## PF3D7_0603100 RNA-binding protein, putative in Plasmodium falciparum [C6KSN1]

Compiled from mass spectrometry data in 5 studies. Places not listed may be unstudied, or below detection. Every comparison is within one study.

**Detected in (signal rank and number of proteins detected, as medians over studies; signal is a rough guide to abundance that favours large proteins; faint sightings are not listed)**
* gametocytes | no. 780 of 4300 (1 study)
* stage V gametocytes | no. 1100 of 2300 (1 study)
* cultured cells | no. 1500 of 3800 (2 studies, 690 to 2300)
* cultured cells (Plasmodium falciparum with Homo sapiens) | no. 1400 of 2600 (1 study)
* asexual blood stage (Plasmodium falciparum with Homo sapiens) | no. 2800 of 5900 (1 study)

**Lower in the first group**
* Plasmodium falciparum gametocytes in cultured human red blood cells; GD1 knockout vs wild type, day 5: 1.6-fold (n=5)